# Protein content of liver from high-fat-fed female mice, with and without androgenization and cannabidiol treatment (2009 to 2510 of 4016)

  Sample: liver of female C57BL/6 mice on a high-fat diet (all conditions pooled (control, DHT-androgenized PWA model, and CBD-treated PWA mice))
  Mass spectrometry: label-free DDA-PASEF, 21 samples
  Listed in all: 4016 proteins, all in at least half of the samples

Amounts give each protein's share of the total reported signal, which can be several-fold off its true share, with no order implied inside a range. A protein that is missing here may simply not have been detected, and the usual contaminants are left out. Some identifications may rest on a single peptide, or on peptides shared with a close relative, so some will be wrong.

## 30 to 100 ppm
  Abcb7, Iron-sulfur clusters transporter ABCB7, mitochondrial
  Abcg2, Broad substrate specificity ATP-binding cassette transporter ABCG2
  Acot3, Acyl-coenzyme A thioesterase 3
  Acot4, Peroxisomal succinyl-coenzyme A thioesterase
  Actn1, Alpha-actinin-1
  Add3, Gamma-adducin
  Aip, AH receptor-interacting protein
  Akr1b1, Aldo-keto reductase family 1 member B1
  Aldoc, Fructose-bisphosphate aldolase C
  Alg5, Dolichyl-phosphate beta-glucosyltransferase
  Ank3, Ankyrin-3
  Apof, Apolipoprotein F
  Aqp1, Aquaporin-1
  Arhgdib, Rho GDP-dissociation inhibitor 2
  Arih1, E3 ubiquitin-protein ligase ARIH1
  Arl1, ADP-ribosylation factor-like protein 1
  Armc1, Armadillo repeat-containing protein 1
  Arpc1a, Actin-related protein 2/3 complex subunit 1A
  Aspscr1, Tether containing UBX domain for GLUT4
  Atp1a4, Sodium/potassium-transporting ATPase subunit alpha-4
  Atp5if1, ATPase inhibitor, mitochondrial
  Atxn2l, Ataxin-2-like protein
  Babam1, BRISC and BRCA1-A complex member 1
  Bloc1s1, Biogenesis of lysosome-related organelles complex 1 subunit 1
  Bola2, BolA-like protein 2
  Brk1, Protein BRICK1
  Cd300lg, CMRF35-like molecule 9
  Cd74, H-2 class II histocompatibility antigen gamma chain
  Cdc123, Translation initiation factor eIF2 assembly protein
  Cdc37, Hsp90 co-chaperone Cdc37
  Cdipt, CDP-diacylglycerol--inositol 3-phosphatidyltransferase
  Celf1, CUGBP Elav-like family member 1
  Ces2c, Acylcarnitine hydrolase
  Cfdp1, Craniofacial development protein 1
  Chd4, Chromodomain-helicase-DNA-binding protein 4
  Chil3, Chitinase-like protein 3
  Cisd3, CDGSH iron-sulfur domain-containing protein 3, mitochondrial
  Clec1b, C-type lectin domain family 1 member B
  Commd3, COMM domain-containing protein 3
  Copg2, Coatomer subunit gamma-2
  Cops2, COP9 signalosome complex subunit 2
  Coq3, Ubiquinone biosynthesis O-methyltransferase, mitochondrial
  Cr1l, Complement component receptor 1-like protein
  Crat, Carnitine O-acetyltransferase
  Csk, Tyrosine-protein kinase CSK
  Csnk2a1, Casein kinase II subunit alpha
  Cul1, Cullin-1
  Cyfip1, Cytoplasmic FMR1-interacting protein 1
  Cyp2b9, Cytochrome P450 2B9
  Dcps, m7GpppX diphosphatase
  Dctn3, Dynactin subunit 3
  Dcun1d1, DCN1-like protein 1
  Ddc, Aromatic-L-amino-acid decarboxylase
  Dera, Deoxyribose-phosphate aldolase
  Des, Desmin
  Dhrs11, Dehydrogenase/reductase SDR family member 11
  Diaph1, Protein diaphanous homolog 1
  Dnajb1, DnaJ homolog subfamily B member 1
  Dnajb2, DnaJ homolog subfamily B member 2
  Dpm3, Dolichol-phosphate mannosyltransferase subunit 3
  Dpp7, Dipeptidyl peptidase 2
  Dtymk, Thymidylate kinase
  Ehd2, EH domain-containing protein 2
  Eif2s3x, Eukaryotic translation initiation factor 2 subunit 3, X-linked
  Eif3d, Eukaryotic translation initiation factor 3 subunit D
  Eif4g2, Eukaryotic translation initiation factor 4 gamma 2
  Eif5b, Eukaryotic translation initiation factor 5B
  Emc1, ER membrane protein complex subunit 1
  Enpp3, Ectonucleotide pyrophosphatase/phosphodiesterase family member 3
  Ergic1, Endoplasmic reticulum-Golgi intermediate compartment protein 1
  F11r, Junctional adhesion molecule A
  Fam210a, Protein FAM210A
  Fip1l1, Pre-mRNA 3'-end-processing factor FIP1
  Fuom, Fucose mutarotase
  Gale, UDP-glucose 4-epimerase
  Galns, N-acetylgalactosamine-6-sulfatase
  Galt, Galactose-1-phosphate uridylyltransferase
  Gas2, Growth arrest-specific protein 2
  Ggact, Gamma-glutamylaminecyclotransferase
  Ggct, Gamma-glutamylcyclotransferase
  Gna11, Guanine nucleotide-binding protein subunit alpha-11
  Golga2, Golgin subfamily A member 2
  Golga7, Golgin subfamily A member 7
  Grsf1, G-rich sequence factor 1
  Gtf2f2, General transcription factor IIF subunit 2
  Gtf2ird2, General transcription factor II-I repeat domain-containing protein 2
  Hax1, HCLS1-associated protein X-1
  Hcfc1, Host cell factor 1
  Hexb, Beta-hexosaminidase subunit beta
  Hgs, Hepatocyte growth factor-regulated tyrosine kinase substrate
  Hint3, Adenosine 5'-monophosphoramidase HINT3
  Hmox1, Heme oxygenase 1
  Hp1bp3, Heterochromatin protein 1-binding protein 3
  Hsbp1, Heat shock factor-binding protein 1
  Htatsf1, 17S U2 SnRNP complex component HTATSF1
  Ifitm3, Interferon-induced transmembrane protein 3
  Igfbp7, Insulin-like growth factor-binding protein 7
  Ighg2b, Immunoglobulin heavy constant gamma 2B
  Impdh2, Inosine-5'-monophosphate dehydrogenase 2
  Iqgap1, Ras GTPase-activating-like protein IQGAP1
  Isy1, Pre-mRNA-splicing factor ISY1 homolog
  Itsn1, Intersectin-1
  Jpt2, Jupiter microtubule associated homolog 2
  Lclat1, Lysocardiolipin acyltransferase 1
  Ldlr, Low-density lipoprotein receptor
  Lin7c, Protein lin-7 homolog C
  Lpgat1, Acyl-CoA:lysophosphatidylglycerol acyltransferase 1
  Macf1, Microtubule-actin cross-linking factor 1, isoforms 1/2/3/4
  Magoh/Magohb, Protein mago nashi homolog
  Man1a1, Mannosyl-oligosaccharide 1,2-alpha-mannosidase IA
  Man2b2, Epididymis-specific alpha-mannosidase
  Mapk3, Mitogen-activated protein kinase 3
  Memo1, Protein MEMO1
  Micos13, MICOS complex subunit MIC13
  Mmaa, Methylmalonic aciduria type A homolog, mitochondrial
  Mob1b/Mob1a, MOB kinase activator 1B
  Mocs1, Molybdenum cofactor biosynthesis protein 1
  Mrpl11, Large ribosomal subunit protein uL11m
  Mrpl39, Large ribosomal subunit protein mL39
  Mrpl53, Large ribosomal subunit protein mL53
  Mrps30, Large ribosomal subunit protein mL65
  Mrps33, Small ribosomal subunit protein mS33
  Mta2, Metastasis-associated protein MTA2
  Mup1, Major urinary protein 1
  Mybbp1a, Myb-binding protein 1A
  Myl9, Myosin regulatory light polypeptide 9
  Naaa, N-acylethanolamine-hydrolyzing acid amidase
  Ncbp2, Nuclear cap-binding protein subunit 2
  Ndufaf2, NADH dehydrogenase [ubiquinone] 1 alpha subcomplex assembly factor 2
  Ndufv3, NADH dehydrogenase [ubiquinone] flavoprotein 3, mitochondrial
  Nfia, Nuclear factor 1 A-type
  Ngp, Neutrophilic granule protein
  Nipsnap2, Protein NipSnap homolog 2
  Nlrx1, NLR family member X1
  Nmi, N-myc-interactor
  Npepl1, Probable aminopeptidase NPEPL1
  Nptn, Neuroplastin
  Nrdc, Nardilysin
  Nudt5, ADP-sugar pyrophosphatase
  Numb, Protein numb homolog
  Nup93, Nuclear pore complex protein Nup93
  Obsl1, Obscurin-like protein 1
  P01796, Ig heavy chain V-III region A4
  Pabpn1, Polyadenylate-binding protein 2
  Paip1, Polyadenylate-binding protein-interacting protein 1
  Pbdc1, Protein PBDC1
  Pdcl, Phosducin-like protein
  Pepd, Xaa-Pro dipeptidase
  Pex3, Peroxisomal biogenesis factor 3
  Pf4, Platelet factor 4
  Pfkfb1, 6-phosphofructo-2-kinase/fructose-2,6-bisphosphatase 1
  Phldb2, Pleckstrin homology-like domain family B member 2
  Pld3, 5'-3' exonuclease PLD3
  Plxnb2, Plexin-B2
  Pmvk, Phosphomevalonate kinase
  Ppp1r12a, Protein phosphatase 1 regulatory subunit 12A
  Ppp2r2a, Serine/threonine-protein phosphatase 2A 55 kDa regulatory subunit B alpha isoform
  Pqbp1, Polyglutamine-binding protein 1
  Prpf40a, Pre-mRNA-processing factor 40 homolog A
  Prrc2c, Protein PRRC2C
  Psmb8, Proteasome subunit beta type-8
  Psmd6, 26S proteasome non-ATPase regulatory subunit 6
  Psmf1, Proteasome inhibitor PI31 subunit
  Ptpa, Serine/threonine-protein phosphatase 2A activator
  Q8VE95, UPF0598 protein C8orf82 homolog
  Rab35, Ras-related protein Rab-35
  Rangap1, Ran GTPase-activating protein 1
  Rap2c, Ras-related protein Rap-2c
  Rbbp4, Histone-binding protein RBBP4
  Rbm25, RNA-binding protein 25
  Rbm7, RNA-binding protein 7
  Rbms1, RNA-binding motif, single-stranded-interacting protein 1
  Rcn1, Reticulocalbin-1
  Retsat, All-trans-retinol 13,14-reductase
  Rilp, Rab-interacting lysosomal protein
  Rnf114, E3 ubiquitin-protein ligase RNF114
  Rpl22l1, Ribosomal protein eL22-like 1
  Rps29, Small ribosomal subunit protein uS14
  Rtn4, Reticulon-4
  Ruvbl2, RuvB-like 2
  Rwdd4, RWD domain-containing protein 4
  S100a1, Protein S100-A1
  Sacm1l, Phosphatidylinositol-3-phosphatase SAC1
  Safb, Scaffold attachment factor B1
  Samhd1, Deoxynucleoside triphosphate triphosphohydrolase SAMHD1
  Saraf, Store-operated calcium entry-associated regulatory factor
  Sco1, Protein SCO1 homolog, mitochondrial
  Sco2, Protein SCO2 homolog, mitochondrial
  Sec16a, Protein transport protein Sec16A
  Sec23b, Protein transport protein Sec23B
  Selenot, Thioredoxin reductase-like selenoprotein T
  Serpina3n, Serine protease inhibitor A3N
  Serpinh1, Serpin H1
  Sfxn2, Sideroflexin-2
  Slc16a1, Monocarboxylate transporter 1
  Slc26a1, Sulfate anion transporter 1
  Slc3a2, Amino acid transporter heavy chain SLC3A2
  Slc4a4, Electrogenic sodium bicarbonate cotransporter 1
  Smad2/Smad3, Mothers against decapentaplegic homolog 2
  Smap1, Stromal membrane-associated protein 1
  Smap2, Stromal membrane-associated protein 2
  Smpd1, Sphingomyelin phosphodiesterase
  Snrpb/Snrpn, Small nuclear ribonucleoprotein-associated protein B
  Snrpb2, U2 small nuclear ribonucleoprotein B''
  Snrpd2, Small nuclear ribonucleoprotein Sm D2
  Snw1, SNW domain-containing protein 1
  Spag7, Sperm-associated antigen 7
  Spag9, C-Jun-amino-terminal kinase-interacting protein 4
  Spryd4, SPRY domain-containing protein 4
  Srpra, Signal recognition particle receptor subunit alpha
  Stat6, Signal transducer and transcription activator 6
  Stx8, Syntaxin-8
  Syap1, Synapse-associated protein 1
  Tbcel, Tubulin-specific chaperone cofactor E-like protein
  Tbl2, Transducin beta-like protein 2
  Timm10b, Mitochondrial import inner membrane translocase subunit Tim10 B
  Timm22, Mitochondrial import inner membrane translocase subunit Tim22
  Timm8b, Mitochondrial import inner membrane translocase subunit Tim8 B
  Tmem126a, Transmembrane protein 126A
  Tmem33, Transmembrane protein 33
  Tnpo1, Transportin-1
  Tomm34, Mitochondrial import receptor subunit TOM34
  Trabd, TraB domain-containing protein
  Txlng, Gamma-taxilin
  Txn2, Thioredoxin, mitochondrial
  Ube2g2, Ubiquitin-conjugating enzyme E2 G2
  Ubxn4, UBX domain-containing protein 4
  Umps, Uridine 5'-monophosphate synthase
  Uqcc3, Ubiquinol-cytochrome-c reductase complex assembly factor 3
  Vps25, Vacuolar protein-sorting-associated protein 25
  Vps28, Vacuolar protein sorting-associated protein 28 homolog
  Vps36, Vacuolar protein-sorting-associated protein 36
  Wasl, Actin nucleation-promoting factor WASL
  Ybx3, Y-box-binding protein 3
  Ythdf3, YTH domain-containing family protein 3
  Zbp1, Z-DNA-binding protein 1
  Zpr1, Zinc finger protein ZPR1

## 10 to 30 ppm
  Acbd3, Golgi resident protein GCP60
  Acot8, Acyl-coenzyme A thioesterase 8
  Acss3, Acyl-CoA synthetase short-chain family member 3, mitochondrial
  Acyp1, Acylphosphatase-1
  Ahcyl2, Putative adenosylhomocysteinase 3
  Ampd2, AMP deaminase 2
  Anxa1, Annexin A1
  Ap3s1, AP-3 complex subunit sigma-1
  Arhgap1, Rho GTPase-activating protein 1
  Asrgl1, Isoaspartyl peptidase/L-asparaginase
  Atp6v1c1, V-type proton ATPase subunit C 1
  Atp6v1h, V-type proton ATPase subunit H
  Aup1, Lipid droplet-regulating VLDL assembly factor AUP1
  Aven, Cell death regulator Aven
  Bag1, BAG family molecular chaperone regulator 1
  Bag5, BAG family molecular chaperone regulator 5
  Bak1, Bcl-2 homologous antagonist/killer
  Baz1b, Tyrosine-protein kinase BAZ1B
  Bche, Cholinesterase
  Bclaf1, Bcl-2-associated transcription factor 1
  Bet1, BET1 homolog
  Bin2, Bridging integrator 2
  Brd3, Bromodomain-containing protein 3
  C2cd2, C2 domain-containing protein 2
  C8a, Complement component C8 alpha chain
  Casp7, Caspase-7
  Cavin2, Caveolae-associated protein 2
  Ccar1, Cell division cycle and apoptosis regulator protein 1
  Ccdc167, Coiled-coil domain-containing protein 167
  Ccdc22, Coiled-coil domain-containing protein 22
  Ccdc25, Coiled-coil domain-containing protein 25
  Ccdc6, Coiled-coil domain-containing protein 6
  Cd302, CD302 antigen
  Cd99, CD99 antigen
  Cdc42bpb, Serine/threonine-protein kinase MRCK beta
  Cdk11b, Cyclin-dependent kinase 11B
  Cggbp1, CGG triplet repeat-binding protein 1
  Cgn, Cingulin
  Chmp1b1, Charged multivesicular body protein 1B1
  Chmp1b2, Charged multivesicular body protein 1B2
  Cideb, Lipid transferase CIDEB
  Ckap4, Cytoskeleton-associated protein 4
  Clec4g, C-type lectin domain family 4 member G
  Cmas, N-acylneuraminate cytidylyltransferase
  Col14a1, Collagen alpha-1(XIV) chain
  Commd10, COMM domain-containing protein 10
  Commd6, COMM domain-containing protein 6
  Cops3, COP9 signalosome complex subunit 3
  Coq5, 2-methoxy-6-polyprenyl-1,4-benzoquinol methylase, mitochondrial
  Cox19, Cytochrome c oxidase assembly protein COX19
  Cpped1, Serine/threonine-protein phosphatase CPPED1
  Creb1, Cyclic AMP-responsive element-binding protein 1
  Cryl1, Lambda-crystallin homolog
  Cryzl2, Quinone oxidoreductase-like protein 2
  Csrp3, Cysteine and glycine-rich protein 3
  Ctsf, Cathepsin F
  Cul3, Cullin-3
  Cutc, Copper homeostasis protein cutC homolog
  Cyp4b1, Cytochrome P450 4B1
  Cyp7b1, Cytochrome P450 7B1
  Dab2, Disabled homolog 2
  Dcaf8, DDB1- and CUL4-associated factor 8
  Ddx21, Nucleolar RNA helicase 2
  Ddx39b, Spliceosome RNA helicase Ddx39b
  Ddx6, Probable ATP-dependent RNA helicase DDX6
  Dhodh, Dihydroorotate dehydrogenase (quinone), mitochondrial
  Dnajc1, DnaJ homolog subfamily C member 1
  Dpysl4, Dihydropyrimidinase-related protein 4
  Dtnb, Dystrobrevin beta
  Dtx3l, E3 ubiquitin-protein ligase DTX3L
  Dusp23, Dual specificity protein phosphatase 23
  Dync2i1, Cytoplasmic dynein 2 intermediate chain 1
  Ecpas, Proteasome adapter and scaffold protein ECM29
  Ecsit, Evolutionarily conserved signaling intermediate in Toll pathway, mitochondrial
  Edc4, Enhancer of mRNA-decapping protein 4
  Eef1e1, Eukaryotic translation elongation factor 1 epsilon-1
  Eif2b5, Translation initiation factor eIF2B subunit epsilon
  Emc10, ER membrane protein complex subunit 10
  Emd, Emerin
  Eng, Endoglin
  Erg28, Ergosterol biosynthetic protein 28 homolog
  Ergic3, Endoplasmic reticulum-Golgi intermediate compartment protein 3
  Ero1a, ERO1-like protein alpha
  Etnppl, Ethanolamine-phosphate phospho-lyase
  Exoc7, Exocyst complex component 7
  Fam114a1, Protein Noxp20
  Fam98b, Protein FAM98B
  Fermt2, Fermitin family homolog 2
  Fkbp15, FK506-binding protein 15
  Flot2, Flotillin-2
  Frg1, Protein FRG1
  Fxr1, RNA-binding protein FXR1
  Gart, Trifunctional purine biosynthetic protein adenosine-3
  Gcat, 2-amino-3-ketobutyrate coenzyme A ligase, mitochondrial
  Gga3, ADP-ribosylation factor-binding protein GGA3
  Glb1, Beta-galactosidase
  Gmps, GMP synthase [glutamine-hydrolyzing]
  Gnaq, Guanine nucleotide-binding protein G(q) subunit alpha
  Gnpnat1, Glucosamine 6-phosphate N-acetyltransferase
  Golga5, Golgin subfamily A member 5
  Golph3, Golgi phosphoprotein 3
  Gprin3, G protein-regulated inducer of neurite outgrowth 3
  Gstm4, Glutathione S-transferase Mu 4
  Gtf3c4, General transcription factor 3C polypeptide 4
  Gusb, Beta-glucuronidase
  Hexa, Beta-hexosaminidase subunit alpha
  Hmbs, Porphobilinogen deaminase
  Hmgn5, High mobility group nucleosome-binding domain-containing protein 5
  Hook3, Protein Hook homolog 3
  Hspa13, Heat shock 70 kDa protein 13
  Hspa4l, Heat shock 70 kDa protein 4L
  Inhca, Inhibitor of carbonic anhydrase
  Ipo5, Importin-5
  Iscu, Iron-sulfur cluster assembly enzyme ISCU
  Itprid2, Protein ITPRID2
  Iws1, Protein IWS1 homolog
  Jup, Junction plakoglobin
  Klkb1, Plasma kallikrein
  Kpna3, Importin subunit alpha-4
  Krtcap2, Dolichyl-diphosphooligosaccharide--protein glycosyltransferase subunit KCP2
  Larp4b, La-related protein 4B
  Lgals8, Galectin-8
  Lgmn, Legumain
  Lmf1, Lipase maturation factor 1
  Lrrc57, Leucine-rich repeat-containing protein 57
  Lrrfip1, Leucine-rich repeat flightless-interacting protein 1
  Lyz2, Lysozyme C-2
  Lzic, Protein LZIC
  Mafg/Maff/Mafk, Transcription factor MafG
  Map1lc3b, Microtubule-associated protein 1 light chain 3 beta
  Mapre2, Microtubule-associated protein RP/EB family member 2
  Marcks, Myristoylated alanine-rich C-kinase substrate
  Mbnl1, Muscleblind-like protein 1
  Metap1, Methionine aminopeptidase 1
  Miga2, Mitoguardin 2
  Mindy1, Ubiquitin carboxyl-terminal hydrolase MINDY-1
  Mob2, MOB kinase activator 2
  Mpdz, Multiple PDZ domain protein
  Mrpl1, Large ribosomal subunit protein uL1m
  Mrpl37, Large ribosomal subunit protein mL37
  Mrpl45, Large ribosomal subunit protein mL45
  Mrpl55, Large ribosomal subunit protein mL55
  Mrpl9, Large ribosomal subunit protein bL9m
  Mrps17, Small ribosomal subunit protein uS17m
  Mrps31, Small ribosomal subunit protein mS31
  Mrps35, Small ribosomal subunit protein mS35
  Mtap, S-methyl-5'-thioadenosine phosphorylase
  Mtfp1, Mitochondrial fission process protein 1
  Mtm1, Myotubularin
  Mtss1, Protein MTSS 1
  Mtus1, Microtubule-associated tumor suppressor 1 homolog
  Mvd, Diphosphomevalonate decarboxylase
  Myef2, Myelin expression factor 2
  Myo1c, Unconventional myosin-Ic
  Naa15, N-alpha-acetyltransferase 15, NatA auxiliary subunit
  Naa50, N-alpha-acetyltransferase 50
  Ndrg3, Protein NDRG3
  Nenf, Neudesin
  Nhp2, H/ACA ribonucleoprotein complex subunit 2
  Nme3, Nucleoside diphosphate kinase 3
  Nob1, RNA-binding protein NOB1
  Nolc1, Nucleolar and coiled-body phosphoprotein 1
  Nop58, Nucleolar protein 58
  Nudt16, U8 snoRNA-decapping enzyme
  Nudt4, Diphosphoinositol polyphosphate phosphohydrolase 2
  Ogfr, Opioid growth factor receptor
  Orm2, Alpha-1-acid glycoprotein 2
  Osbp, Oxysterol-binding protein 1
  Oxa1l, Mitochondrial inner membrane protein OXA1L
  P06330, Ig heavy chain V region AC38 205.12
  Pafah2, Platelet-activating factor acetylhydrolase 2, cytoplasmic
  Pcyox1, Prenylcysteine oxidase 1
  Pdk1, [Pyruvate dehydrogenase (acetyl-transferring)] kinase isozyme 1, mitochondrial
  Pex1, Peroxisomal ATPase PEX1
  Pex11a, Peroxisomal membrane protein 11A
  Pfdn5, Prefoldin subunit 5
  Pgghg, Protein-glucosylgalactosylhydroxylysine glucosidase
  Pin1, Peptidyl-prolyl cis-trans isomerase NIMA-interacting 1
  Pir, Pirin
  Pitpna, Phosphatidylinositol transfer protein alpha isoform
  Pitpnc1, Cytoplasmic phosphatidylinositol transfer protein 1
  Pla2g15, Lysosomal phospholipase A and acyltransferase
  Plaa, Phospholipase A-2-activating protein
  Plcb3, 1-phosphatidylinositol 4,5-bisphosphate phosphodiesterase beta-3
  Pml, Protein PML
  Polr2l, DNA-directed RNA polymerases I, II, and III subunit RPABC5
  Ppie, Peptidyl-prolyl cis-trans isomerase E
  Ppig, Peptidyl-prolyl cis-trans isomerase G
  Ppih, Peptidyl-prolyl cis-trans isomerase H
  Ppil1, Peptidyl-prolyl cis-trans isomerase-like 1
  Ppp2r5c, Serine/threonine-protein phosphatase 2A 56 kDa regulatory subunit gamma isoform
  Prkaa1, 5'-AMP-activated protein kinase catalytic subunit alpha-1
  Prkag1, 5'-AMP-activated protein kinase subunit gamma-1
  Prkar1a, cAMP-dependent protein kinase type I-alpha regulatory subunit
  Prpf31, U4/U6 small nuclear ribonucleoprotein Prp31
  Prpf6, Pre-mRNA-processing factor 6
  Prxl2b, Prostamide/prostaglandin F synthase
  Ptgs1, Prostaglandin G/H synthase 1
  Pxn, Paxillin
  Q9CRC3, UPF0235 protein C15orf40 homolog
  Rab17, Ras-related protein Rab-17
  Rab32, Ras-related protein Rab-32
  Rab4a, Ras-related protein Rab-4A
  Rabggta, Geranylgeranyl transferase type-2 subunit alpha
  Ranbp10, Ran-binding protein 10
  Ranbp2, E3 SUMO-protein ligase RanBP2
  Rarres2, Retinoic acid receptor responder protein 2
  Rbm3, RNA-binding protein 3
  Rigi, Antiviral innate immune response receptor RIG-I
  Rnf40, E3 ubiquitin-protein ligase BRE1B
  Rnpep, Aminopeptidase B
  Sf1, Splicing factor 1
  Sf3a2, Splicing factor 3A subunit 2
  Sf3b4, Splicing factor 3B subunit 4
  Sh3gl1, Endophilin-A2
  Sigirr, Single Ig IL-1-related receptor
  Sirt3, NAD-dependent protein deacetylase sirtuin-3
  Slc25a21, Mitochondrial 2-oxodicarboxylate carrier
  Slirp, SRA stem-loop-interacting RNA-binding protein, mitochondrial
  Smarcc2, SWI/SNF complex subunit SMARCC2
  Smim20, Small integral membrane protein 20
  Snrpe, Small nuclear ribonucleoprotein E
  Snx1, Sorting nexin-1
  Son, Protein SON
  Sorbs3, Vinexin
  Srsf10, Serine/arginine-rich splicing factor 10
  Srxn1, Sulfiredoxin-1
  Ssrp1, FACT complex subunit SSRP1
  Ssu72, RNA polymerase II subunit A C-terminal domain phosphatase SSU72
  Stab1, Stabilin-1
  Stat3, Signal transducer and activator of transcription 3
  Stat5a, Signal transducer and activator of transcription 5A
  Stub1, E3 ubiquitin-protein ligase CHIP
  Sugt1, Protein SGT1 homolog
  Taok1, Serine/threonine-protein kinase TAO1
  Taok3, Serine/threonine-protein kinase TAO3
  Tax1bp3, Tax1-binding protein 3
  Tbc1d15, TBC1 domain family member 15
  Tex264, Testis-expressed protein 264 homolog
  Tial1, Nucleolysin TIAR
  Timm23, Mitochondrial import inner membrane translocase subunit Tim23
  Timm9, Mitochondrial import inner membrane translocase subunit Tim9
  Tiprl, TIP41-like protein
  Tln2, Talin-2
  Tmbim6, Bax inhibitor 1
  Tmx3, Protein disulfide-isomerase TMX3
  Tns2, Tensin-2
  Tra2b, Transformer-2 protein homolog beta
  Ttc19, Tetratricopeptide repeat protein 19, mitochondrial
  Uap1, UDP-N-acetylhexosamine pyrophosphorylase
  Uap1l1, UDP-N-acetylhexosamine pyrophosphorylase-like protein 1
  Uba2, SUMO-activating enzyme subunit 2
  Ube2h, Ubiquitin-conjugating enzyme E2 H
  Ube2r2, Ubiquitin-conjugating enzyme E2 R2
  Ube3a, Ubiquitin-protein ligase E3A
  Ublcp1, Ubiquitin-like domain-containing CTD phosphatase 1
  Usp9x, Ubiquitin carboxyl-terminal hydrolase 9X
  Vamp5, Vesicle-associated membrane protein 5
  Wars1, Tryptophan--tRNA ligase, cytoplasmic
  Washc2, WASH complex subunit 2
  Wrnip1, ATPase WRNIP1
  Xirp2, Xin actin-binding repeat-containing protein 2
  Xpnpep1, Xaa-Pro aminopeptidase 1
  Xxylt1, Xyloside xylosyltransferase 1
  Zzef1, Zinc finger ZZ-type and EF-hand domain-containing protein 1